== Whole-cell proteome of Escherichia coli BL21(DE3) carrying an empty expression vector [1-317 of 1587] ==

Escherichia coli BL21(DE3) cells carrying an expression plasmid with no insert were grown briefly in LB medium and then induced with IPTG for one hour. They are the baseline for a screen in which the same strain expressed putative carbohydrate-active enzymes from the anaerobic gut fungus Piromyces finnis. IPTG switches on genes under lac operator control, including the chromosomal lac operon and the T7 RNA polymerase of the DE3 lysogen.

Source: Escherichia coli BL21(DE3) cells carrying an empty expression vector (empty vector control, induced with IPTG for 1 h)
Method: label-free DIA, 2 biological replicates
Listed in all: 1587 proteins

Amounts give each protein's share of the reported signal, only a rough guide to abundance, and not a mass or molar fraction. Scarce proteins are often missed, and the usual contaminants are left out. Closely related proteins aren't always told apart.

tufA/tufB: 5.4%; tnaA: 2.1%; acnB: 1.6%; gatZ: 1.5%; gapA: 1.5%; ompA: 1.2%; malE: 1.2%; icd: 1%; aceA: 0.98%; fusA: 0.96%; groEL: 0.85%; mdh: 0.83%; dnaK: 0.8%; gatD: 0.8%; aceE: 0.77%; rpoB: 0.75%; hupA: 0.73%; atpA: 0.7%; gltA: 0.7%.
pgk: 0.67%; rpoC: 0.66%; sucC: 0.65%; atpD: 0.63%; rpsA: 0.63%; lpdA: 0.6%; dps: 0.57%; malP: 0.57%; adhE: 0.56%; eno: 0.56%; aceF: 0.55%; pckA: 0.55%; ahpC: 0.54%; fbaA: 0.5%; tig: 0.45%; sucD: 0.45%; aspC: 0.44%; rplA: 0.44%; deoB: 0.44%.
sucB: 0.44%; gpmA: 0.43%; sucA: 0.41%; aldB: 0.41%; aspA: 0.4%; gcvP: 0.4%; rpsD: 0.4%; oppA: 0.4%; clpB: 0.39%; rplB: 0.39%; sodB: 0.39%; sdhA: 0.39%; pnp: 0.37%; rpsG: 0.37%; rplJ: 0.37%; rplE: 0.35%; nuoC: 0.35%; rpoA: 0.35%; rplL: 0.35%.
pta: 0.34%; rho: 0.34%; pykF: 0.34%; rpsC: 0.34%; nuoG: 0.33%; alaS: 0.33%; tsf: 0.33%; hupB: 0.33%; pflB: 0.33%; melA: 0.32%; pepD: 0.32%; kbl: 0.32%; putA: 0.32%; purA: 0.31%; rplF: 0.31%; rplI: 0.3%; rplD: 0.29%; ppsA: 0.29%; acnA: 0.29%.
cspC: 0.29%; cydA: 0.28%; ytfQ: 0.28%; rplC: 0.27%; ftsZ: 0.27%; gltI: 0.27%; glpK: 0.27%; pepN: 0.26%; lysS/lysU: 0.26%; rpsJ: 0.26%; rpsE: 0.26%; tktA: 0.25%; infB: 0.25%; aspS: 0.25%; yfiF: 0.25%; aldA: 0.24%; pykA: 0.24%; gnd: 0.24%; asnS: 0.24%.
lpp: 0.24%; rplO: 0.23%; lysU: 0.23%; adk: 0.23%; agp: 0.23%; rpsM: 0.23%; rplU: 0.22%; fabB: 0.22%; fumA/fumB: 0.22%; crr: 0.22%; rpsF: 0.22%; gatA: 0.22%; hns: 0.22%; tpx: 0.22%; deoD: 0.21%; glyS: 0.21%; glyA: 0.21%; ftsH: 0.21%; groES: 0.2%.
proS: 0.2%; katE: 0.2%; rpsB: 0.2%; dapD: 0.2%; katG: 0.2%; arnA: 0.2%; talB: 0.19%; bfr: 0.19%; carB: 0.19%; rpsI: 0.18%; nuoF: 0.18%; tdh: 0.18%; ppc: 0.18%; ileS: 0.18%; pgm: 0.18%; rplY: 0.18%; rne: 0.18%; ansA: 0.17%; rpsH: 0.17%.
glmS: 0.17%; ackA: 0.17%; glnA: 0.17%; pheT: 0.17%; metG: 0.17%; hslU: 0.17%; kbp: 0.17%; nusA: 0.17%; rplS: 0.17%; serS: 0.16%; rplK: 0.16%; ptsI: 0.16%; crp: 0.16%; sspA: 0.16%; rplX: 0.16%; rplM: 0.15%; surA: 0.15%; cysK: 0.15%; grxB: 0.15%.
fkpA: 0.15%; maeB: 0.15%; gyrA: 0.15%; guaA: 0.15%; rplV: 0.14%; bamA: 0.14%; rplP: 0.14%; patD: 0.14%; leuS: 0.14%; accA: 0.13%; valS: 0.13%; rpsK: 0.13%; secA: 0.13%; guaB: 0.13%; gcvT: 0.13%; aceB: 0.13%; arcA: 0.13%; htpG: 0.13%; rpsL: 0.13%.
thrS: 0.13%; pepB: 0.12%; rplQ: 0.12%; pepP: 0.12%; rpsQ: 0.12%; uspA: 0.12%; gyrB: 0.12%; yaeH: 0.12%; glnH: 0.12%; zapG: 0.12%; glnS: 0.12%; mtlA: 0.12%; fklB: 0.12%; add: 0.12%; sdhB: 0.12%; tyrS: 0.12%; recA: 0.12%; fabI: 0.12%; metE: 0.11%.
asd: 0.11%; udp: 0.11%; tpiA: 0.11%; minD: 0.11%; dppA: 0.11%; kdsA: 0.11%; atpF: 0.11%; acpP: 0.11%; ettA: 0.11%; iscS: 0.11%; pyrG: 0.11%; prs: 0.11%; fabG: 0.1%; rnr: 0.1%; trxA: 0.1%; ygfZ: 0.1%; slyD: 0.1%; yeaD: 0.1%; accC: 0.1%.
prlC: 0.1%; ridA: 0.1%; secD: 0.1%; rpmB: 0.1%; hldD: 0.1%; serC: 0.099%; rpmD: 0.099%; talA/talB: 0.098%; acs: 0.098%; lepA: 0.098%; pepQ: 0.097%; ispG: 0.097%; accD: 0.097%; gltX: 0.096%; yqjD: 0.095%; argG: 0.095%; malK: 0.095%; acrA: 0.094%; ribE: 0.094%.
frr: 0.094%; rplR: 0.093%; rpmC: 0.092%; ihfA: 0.091%; fabF: 0.091%; hflK: 0.09%; rpsU: 0.089%; clpA: 0.089%; skp: 0.088%; hisS: 0.088%; rplT: 0.088%; ptsH: 0.087%; polA: 0.087%; pepA: 0.087%; tmaR: 0.087%; sthA: 0.087%; infC: 0.086%; rpoZ: 0.086%; hldE: 0.085%.
hemL: 0.085%; ydfG: 0.085%; clpX: 0.084%; arnB: 0.084%; pfkA: 0.084%; trpS: 0.084%; mreB: 0.084%; pgi: 0.083%; ahpF: 0.083%; ecnB: 0.083%; ydgA: 0.082%; pal: 0.082%; gabT: 0.081%; pfkB: 0.081%; mglA: 0.08%; zwf: 0.08%; ndk: 0.079%; ilvC: 0.078%; yidC: 0.078%.
garR: 0.078%; hemB: 0.077%; argH: 0.077%; rpsS: 0.077%; tktB: 0.076%; hybC: 0.076%; dapA: 0.075%; eptC: 0.075%; wrbA: 0.075%; phoP: 0.075%; rplN: 0.074%; gatB: 0.073%; ubiF: 0.073%; ppiD: 0.072%; atpG: 0.072%; yihD: 0.072%; rpoD: 0.072%; gshB: 0.071%; rpsR: 0.071%.
ftnA: 0.071%; metH: 0.071%; lrp: 0.071%; dcrB: 0.071%; gatC: 0.071%; nrdA: 0.071%; gmhA: 0.07%; cpdB: 0.069%; atpH: 0.069%; osmC: 0.069%; dld: 0.068%; grpE: 0.068%; malM: 0.068%; adhP: 0.067%; yajQ: 0.066%; deaD: 0.066%; rpsP: 0.066%; ybiB: 0.066%; ghrA: 0.066%.
nadE: 0.065%; dacA: 0.065%; hflC: 0.065%; bamC: 0.065%; cysJ: 0.065%; folE: 0.064%; metK: 0.064%; yajC: 0.064%; nuoB: 0.063%; ppnN: 0.063%; acuI: 0.063%; yjbJ: 0.063%; rpsN: 0.063%.

Elongation factor Tu is the most abundant protein, followed by glycolytic and TCA-cycle enzymes, the chaperones GroEL and DnaK, and RNA polymerase subunits. Tryptophanase and isocitrate lyase rank high, as expected for cells using amino acids from LB medium.